Title: WDR92 – WD_REPEATS_REGION domain-containing protein in Gallus gallus [F6VMK6]

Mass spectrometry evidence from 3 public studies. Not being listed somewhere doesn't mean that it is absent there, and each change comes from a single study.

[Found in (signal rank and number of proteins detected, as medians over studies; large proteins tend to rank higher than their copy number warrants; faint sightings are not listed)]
* chondrogenic micromass culture [no. 2800 of 5900 (1 study)]
* bursa of Fabricius (Gallus gallus with Reticuloendotheliosis virus) [no. 3100 of 5600 (1 study)]
* DT40 cells [no. 3700 of 6100 (1 study)]

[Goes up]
* chondrogenic micromass cultures from chicken embryonic limb bud chondroprogenitor cells | day 6 vs day 1 of chondrogenic culture | 1.7× (n=3)